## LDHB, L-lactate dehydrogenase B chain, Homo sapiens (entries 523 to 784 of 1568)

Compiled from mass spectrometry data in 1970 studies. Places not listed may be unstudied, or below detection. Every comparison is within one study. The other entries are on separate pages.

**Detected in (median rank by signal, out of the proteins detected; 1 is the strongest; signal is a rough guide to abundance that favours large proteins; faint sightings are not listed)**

  H1975 cells [#91 of 3000 (1 study)]
  astrocytes (Homo sapiens with Human immunodeficiency virus 1 with Severe acute respiratory syndrome coronavirus 2) [#120 of 5600 (1 study)]
  WPMY-1 cells [#92 of 3100 (1 study)]
  pancreatic cancer cells [#100 of 4000 (1 study)]
  monocytes [#90 of 2900 (4 studies, 50 to 140)]
  KCNR cells [#160 of 8700 (1 study)]
  lymph node perfusate [#65 of 1500 (1 study)]
  A-498 cells [#120 of 5300 (2 studies, 42 to 210)]
  lung tumor [#120 of 4700 (5 studies, 110 to 130)]
  bronchial epithelial cells [#100 of 3700 (3 studies, 43 to 150)]
  BT-549 cells [#130 of 5900 (4 studies, 90 to 420)]
  thrombus [#72 of 1800 (2 studies, 34 to 110)]
  SUIT-2.028 cells [#72 of 1700 (1 study)]
  upper respiratory tract swabs (Homo sapiens with Severe acute respiratory syndrome coronavirus 2) [#60 of 1200 (1 study)]
  bone marrow reticulocytes [#72 of 1700 (1 study)]
  HGEK-16 gingival keratinocytes (Homo sapiens with Aggregatibacter actinomycetemcomitans) [#100 of 3300 (1 study)]
  motor cortex [#96 of 3000 (1 study)]
  endometrial stromal cells [#62 of 1300 (1 study)]
  HK-2 cells (Homo sapiens with Severe acute respiratory syndrome coronavirus 2) [#120 of 4300 (1 study)]
  skin fibroblasts [#110 of 3900 (10 studies, middle half 78 to 150)]
  cardiac fibroblasts [#100 of 3200 (2 studies, 52 to 150)]
  RC-K8 cells [#160 of 7800 (1 study)]
  Mast97 cells [#170 of 8700 (1 study)]
  blastocyst [#140 of 5800 (1 study)]
  RPMI-8226 cells [#120 of 4900 (3 studies, 110 to 240)]
  seminal vesicle [#76 of 1800 (1 study)]
  honeycomb cyst airway [#110 of 3500 (1 study)]
  BJ-5ta cells [#140 of 6400 (1 study)]
  trophectoderm stem cells [#98 of 3000 (1 study)]
  intervertebral disc [#67 of 1400 (1 study)]
  peripheral blood AML blasts [#130 of 5500 (1 study)]
  RMG-1 cells [#91 of 2500 (1 study)]
  H226 cells [#100 of 3100 (1 study)]
  MAST109 cells [#170 of 8700 (1 study)]
  HFE cells [#75 of 1700 (1 study)]
  BEAS-2B cells [#92 of 2500 (3 studies, 20 to 110)]
  NB1 cells [#170 of 8300 (2 studies, 29 to 310)]
  retina [#120 of 4100 (2 studies, 110 to 130)]
  KBM-7 cells [#160 of 7500 (1 study)]
  gastric cancer cell lines [#160 of 7500 (1 study)]
  premotor cortex [#110 of 3700 (1 study)]
  ARPE-19 cells [#150 of 6600 (2 studies, 62 to 240)]
  mammary epithelial and breast cancer cell lines [#120 of 4300 (1 study)]
  low-grade serous ovarian carcinoma cell lines [#140 of 5500 (1 study)]
  rectal cancer [#120 of 4000 (1 study)]
  alveolar type 2 epithelial cells [#96 of 2600 (1 study)]
  dental pulp stem cells [#120 of 4400 (1 study)]
  gastric tumor tissue immune cells [#77 of 1600 (1 study)]
  pancreatic β-like cell spheroids [#93 of 2400 (1 study)]
  adrenal gland [#150 of 6300 (3 studies, 35 to 160)]
  retinal pigment epithelium [#160 of 7100 (1 study)]
  cortical neurons [#90 of 2200 (1 study)]
  chronic lymphocytic leukemia cells [#120 of 3800 (3 studies, 93 to 220)]
  PEO1 cells [#150 of 6300 (1 study)]
  HFF-1 cells (Homo sapiens with Monkeypox virus) [#110 of 3000 (1 study)]
  skeletal muscle organoids [#59 of 920 (1 study)]
  WM-266-4 cells [#97 of 2500 (1 study)]
  MRC-5 cells [#96 of 2400 (2 studies, 35 to 160)]
  naive B cells [#110 of 3300 (2 studies, 55 to 170)]
  liver sinusoidal endothelial cells [#160 of 6800 (1 study)]
  tubulointerstitium [#72 of 1300 (1 study)]
  intestinal organoid monolayers (Homo sapiens with microbial community) [#160 of 6300 (1 study)]
  Huh1 cells [#160 of 5900 (2 studies, 130 to 180)]
  bone marrow mesenchymal stromal cells [#140 of 4800 (2 studies, 110 to 180)]
  SK-OV-3 cells [#140 of 4400 (4 studies, 51 to 280)]
  LNCaP-abl cells [#89 of 1900 (1 study)]
  OCI-Ly1 cells [#180 of 7900 (1 study)]
  ovary [#120 of 3600 (2 studies, 110 to 140)]
  colorectal tumor [#130 of 4000 (5 studies, 110 to 260)]
  iris [#110 of 2800 (1 study)]
  articular chondrocytes [#130 of 4000 (2 studies, 57 to 210)]
  small airway [#110 of 2600 (1 study)]
  transplanted colon organoids [#140 of 4700 (1 study)]
  bronchial epithelial cells (Homo sapiens with Severe acute respiratory syndrome-related coronavirus) [#150 of 5400 (1 study)]
  SF188 cells [#110 of 2800 (1 study)]
  prostate tumor orthograft (Homo sapiens with Mus musculus) [#110 of 3000 (1 study)]
  SK-N-SH cells (Homo sapiens with Japanese encephalitis virus) [#120 of 3200 (1 study)]
  AMO-1 cells [#130 of 3900 (2 studies, 43 to 220)]
  SK-N-SH cells (Homo sapiens with West Nile virus) [#120 of 3200 (1 study)]
  valve interstitial cells [#180 of 7600 (1 study)]
  air-liquid interface bronchial epithelial cultures (Homo sapiens with Rhinovirus C) [#94 of 1900 (1 study)]
  olfactory mucosa [#120 of 3300 (1 study)]
  adrenal medulla [#110 of 2400 (1 study)]
  lung airway cells [#83 of 1500 (1 study)]
  endometrial organoids [#70 of 1100 (1 study)]
  colon goblet cells [#180 of 6800 (1 study)]
  451Lu cells [#140 of 4000 (1 study)]
  triple-negative breast cancer cells [#100 of 2300 (1 study)]
  bone marrow mesenchymal stem cells [#140 of 4000 (3 studies, 56 to 140)]
  maternal-fetal contact region [#76 of 1200 (1 study)]
  colon [#140 of 4300 (9 studies, middle half 120 to 170)]
  3D bone model [#130 of 3300 (1 study)]
  MD55A3 cells [#190 of 7700 (1 study)]
  BJ fibroblasts [#110 of 2500 (1 study)]
  SK-N-SH cells (Homo sapiens with Severe acute respiratory syndrome coronavirus 2) [#150 of 4600 (1 study)]
  liver metastasis [#190 of 7000 (1 study)]
  meibomian gland carcinoma cells [#140 of 3800 (1 study)]
  myoblasts (Homo sapiens with Zika virus) [#130 of 3300 (1 study)]
  bronchial epithelial cells (Homo sapiens with Severe acute respiratory syndrome coronavirus 2) [#160 of 5400 (1 study)]
  colon submucosa/wall [#120 of 3000 (1 study)]
  testicular peritubular cells [#110 of 2600 (2 studies)]
  urinary bladder [#120 of 3100 (2 studies, 120 to 130)]
  macrophages [#140 of 3600 (2 studies, 24 to 250)]
  HCT-15 cells [#170 of 5900 (2 studies, 15 to 330)]
  lung microvascular endothelial cells [#150 of 4600 (1 study)]
  anus [#120 of 2600 (1 study)]
  HEK293T cells (Homo sapiens with Human immunodeficiency virus 2) [#65 of 820 (1 study)]
  lung [#130 of 3100 (11 studies, middle half 110 to 200)]
  SK-N-SH cells [#130 of 3300 (1 study)]
  low-density neutrophils [#130 of 3200 (1 study)]
  iPSC-derived astrocytes [#190 of 6800 (4 studies, 51 to 330)]
  synovial fibroblasts [#110 of 2200 (3 studies, 59 to 350)]
  PANC-1 and stellate cell co-culture [#110 of 2200 (1 study)]
  epidermis of skin equivalent [#140 of 3700 (1 study)]
  medial ganglionic eminence [#65 of 760 (1 study)]
  placenta [#94 of 1600 (3 studies, 71 to 140)]
  B-ALL cells [#100 of 1800 (1 study)]
  AC16 cells (Homo sapiens with Severe acute respiratory syndrome coronavirus 2) [#160 of 4400 (1 study)]
  menstrual blood-derived mesenchymal stem cells [#85 of 1300 (1 study)]
  internal thoracic artery endothelial cells [#130 of 3000 (1 study)]
  CuFi-5 cells [#140 of 3700 (1 study)]
  SiHa cells (Homo sapiens with Human papillomavirus type 16) [#150 of 3900 (1 study)]
  nasal epithelium ALI culture [#160 of 4300 (1 study)]
  appendix [#110 of 2000 (1 study)]
  HFFF-TERT fibroblasts (Homo sapiens with Vaccinia virus) [#200 of 6900 (2 studies, 110 to 290)]
  osteoblasts [#200 of 7100 (1 study)]
  midbrain organoids [#160 of 4400 (2 studies, 32 to 290)]
  OV231 cells [#210 of 7200 (1 study)]
  LX-2 cells [#210 of 7300 (2 studies, 17 to 400)]
  epithelium overlying fibroblastic foci [#120 of 2500 (1 study)]
  SW480 and SW620 cells [#150 of 3700 (1 study)]
  ascending colon [#120 of 2300 (1 study)]
  infrarenal aorta [#120 of 2300 (1 study)]
  paraganglioma [#150 of 3500 (1 study)]
  lateral ganglionic eminence [#70 of 770 (1 study)]
  KM12 cells [#190 of 5500 (2 studies, 130 to 240)]
  pancreas [#130 of 2600 (7 studies, 95 to 480)]
  TIG-3 cells [#210 of 6700 (1 study)]
  SGBS preadipocytes [#130 of 2600 (1 study)]
  glioblastoma stem cells [#140 of 2900 (2 studies, 52 to 220)]
  tumor [#200 of 6200 (1 study)]
  JSQ-3 cells [#140 of 3300 (1 study)]
  colorectal adenoma [#180 of 5200 (2 studies, 110 to 260)]
  proximal tubular epithelial cells [#200 of 6400 (1 study)]
  nasal epithelium ALI culture (Homo sapiens with Severe acute respiratory syndrome coronavirus 2) [#170 of 4300 (1 study)]
  intrahepatic cholangiocarcinoma cell lines [#130 of 2700 (1 study)]
  HFFF2 cells [#210 of 6700 (1 study)]
  embryoid bodies [#220 of 7200 (1 study)]
  adipose-derived stem cells [#140 of 3100 (1 study)]
  MDA-MB-468 cells [#200 of 6200 (4 studies, 140 to 1100)]
  foreskin fibroblasts [#140 of 3000 (3 studies, 93 to 560)]
  colon mucosa [#160 of 3700 (4 studies, 140 to 200)]
  olfactory neuroepithelial cells [#140 of 2900 (1 study)]
  seminal plasma [#74 of 780 (1 study)]
  articular cartilage [#160 of 3800 (2 studies, 160 to 170)]
  intestinal organoids [#92 of 1200 (2 studies, 79 to 100)]
  mature monocyte-derived dendritic cells (Homo sapiens with human herpesvirus 1) [#160 of 3800 (1 study)]
  HEK293T cells (Homo sapiens with Human immunodeficiency virus 1) [#76 of 800 (1 study)]
  Hs 578T cells [#200 of 5600 (2 studies, 140 to 270)]
  mural thrombus [#110 of 1700 (1 study)]
  naive pluripotent stem cells [#180 of 4300 (1 study)]
  monocyte-derived mature dendritic cells (Homo sapiens with Human alphaherpesvirus 1) [#170 of 3900 (1 study)]
  spinal cord [#78 of 820 (1 study)]
  aortic smooth muscle cells [#200 of 5300 (1 study)]
  glomeruli [#96 of 1200 (4 studies, 72 to 360)]
  metastatic tumor [#130 of 2100 (1 study)]
  prostate cancer cells [#190 of 4500 (4 studies, 24 to 550)]
  HFFF-TERT fibroblasts [#230 of 6900 (2 studies, 110 to 350)]
  monocyte-derived mature dendritic cells [#170 of 3900 (1 study)]
  acute myeloid leukemia cells [#180 of 4300 (1 study)]
  monocyte-derived mature dendritic cells (Homo sapiens with Human alphaherpesvirus 2) [#170 of 3900 (1 study)]
  pancreatic neuroendocrine neoplasm [#240 of 7000 (1 study)]
  hepatic stellate cells [#230 of 6400 (1 study)]
  tumor interstitial fluid [#110 of 1400 (2 studies, 94 to 120)]
  pancreatic stellate cells [#150 of 2600 (2 studies, 30 to 260)]
  tumor-associated macrophages [#200 of 4700 (2 studies, 140 to 260)]
  prostate [#150 of 2500 (5 studies, 48 to 230)]
  1BR3-hTERT cells [#250 of 7400 (1 study)]
  cervical squamous cell carcinoma cells [#230 of 6300 (1 study)]
  cerebellar cortex [#99 of 1100 (2 studies, 27 to 170)]
  prostate tumor xenograft [#110 of 1500 (1 study)]
  mature monocyte-derived dendritic cells (Homo sapiens with human herpesvirus 2) [#180 of 3800 (1 study)]
  SNU-387 cells [#240 of 6300 (2 studies, 220 to 240)]
  breast milk [#64 of 460 (1 study)]
  HFFF-TERT fibroblasts (Homo sapiens with Human betaherpesvirus 5) [#250 of 7000 (2 studies, 120 to 380)]
  JJN-3 cells [#270 of 8400 (1 study)]
  dorsal subventricular zone [#83 of 770 (1 study)]
  mature monocyte-derived dendritic cells [#190 of 3800 (1 study)]
  testis [#190 of 3900 (2 studies, 140 to 240)]
  synovial membrane [#250 of 7000 (1 study)]
  lymph node [#140 of 2000 (1 study)]
  thyroid [#140 of 1900 (3 studies, 120 to 160)]
  fibroblasts [#240 of 5700 (6 studies, 130 to 540)]
  intermediate monocytes [#200 of 4100 (1 study)]
  white blood cells [#140 of 2100 (2 studies, 120 to 170)]
  gastric tumor stroma [#120 of 1500 (1 study)]
  gingival crevicular fluid (Homo sapiens with microbial community) [#160 of 2500 (1 study)]
  cultured adipocytes [#240 of 6000 (1 study)]
  nasal secretions [#120 of 1400 (1 study)]
  iPSC-derived skeletal muscle cells [#110 of 1200 (1 study)]
  skeletal muscle [#150 of 2100 (17 studies, middle half 110 to 190)]
  blood neutrophils [#190 of 3500 (10 studies, middle half 150 to 230)]
  vertebral bone marrow [#88 of 760 (1 study)]
  SK-BR-3 cells [#240 of 5600 (3 studies, 130 to 260)]
  vestibular schwannoma [#74 of 530 (1 study)]
  LM2 cells [#280 of 7400 (1 study)]
  Purkinje cells [#190 of 3400 (1 study)]
  MDA-MB-435 cells [#150 of 2000 (1 study)]
  embryo [#120 of 1200 (1 study)]
  peripheral nerve [#71 of 450 (1 study)]
  monocyte-derived macrophages [#200 of 3400 (11 studies, middle half 170 to 390)]
  mesangial cells [#280 of 6800 (1 study)]
  luminal progenitor cells [#260 of 5800 (1 study)]
  striatum [#98 of 840 (1 study)]
  mesenchymal stem cells [#230 of 4800 (4 studies, 110 to 530)]
  surgical drain fluid [#140 of 1700 (1 study)]
  subplate [#98 of 830 (1 study)]
  femoral artery [#210 of 3600 (1 study)]
  fibroblastic foci [#150 of 2000 (2 studies, 130 to 180)]
  breast tumor [#200 of 3200 (9 studies, middle half 180 to 280)]
  occipital artery [#230 of 4200 (1 study)]
  neutrophils [#190 of 2900 (5 studies, 150 to 600)]
  glomerulus [#140 of 1600 (6 studies, 90 to 380)]
  HSMM-C3 cells [#230 of 4100 (1 study)]
  exocrine pancreas parenchyma [#180 of 2500 (1 study)]
  mature scar [#140 of 1400 (1 study)]
  placental villi (Homo sapiens with Zika virus) [#210 of 3200 (1 study)]
  RH36 cells [#240 of 4300 (1 study)]
  C-28/I2 cells [#230 of 3800 (1 study)]
  nasal mucosa [#180 of 2400 (2 studies, 120 to 240)]
  VM-Cub-1 cells [#180 of 2400 (1 study)]
  distal colon [#150 of 1600 (1 study)]
  meningioma [#120 of 1100 (3 studies, 71 to 210)]
  WI-38 cells [#190 of 2500 (1 study)]
  MKN45 cells [#190 of 2400 (1 study)]
  bone marrow stromal stem cells [#230 of 3700 (1 study)]
  lens [#110 of 880 (2 studies, 110 to 120)]
  RD cells (Homo sapiens with Enterovirus A71) [#200 of 2600 (1 study)]
  mitral valve [#170 of 1900 (2 studies, 160 to 170)]
  amniotic fluid cells [#170 of 1800 (3 studies, 130 to 350)]
  melanoma tumor [#210 of 2700 (1 study)]
  cerebellar white matter [#120 of 890 (1 study)]
  urothelial tumor cells [#240 of 3700 (1 study)]
  NCM460 cells [#150 of 1300 (1 study)]
  lung alveoli [#170 of 1700 (1 study)]
  HCA2 fibroblasts [#180 of 2000 (1 study)]
  circulating osteoprogenitor cells [#220 of 2900 (1 study)]
  trigeminal ganglion [#200 of 2300 (1 study)]
  leukocytes [#120 of 880 (1 study)]
  temporal artery [#270 of 4200 (1 study)]
  pancreatic tumor [#300 of 5100 (4 studies, 220 to 400)]
  BPH1 cells [#170 of 1600 (1 study)]
  peritoneum [#76 of 320 (1 study)]
  cerebral arteries [#88 of 430 (1 study)]
  stem cell-derived cerebral organoids [#320 of 5600 (1 study)]
  SiHa cells [#160 of 1400 (1 study)]
  brain parenchyma [#100 of 570 (1 study)]
  HaCaT cells [#210 of 2300 (10 studies, middle half 140 to 370)]
  monocyte-derived dendritic cells [#200 of 2100 (1 study)]
  cerebral thrombus [#100 of 530 (1 study)]
  endothelial cells [#230 of 2700 (2 studies, 210 to 240)]
  craniopharyngioma [#270 of 3600 (1 study)]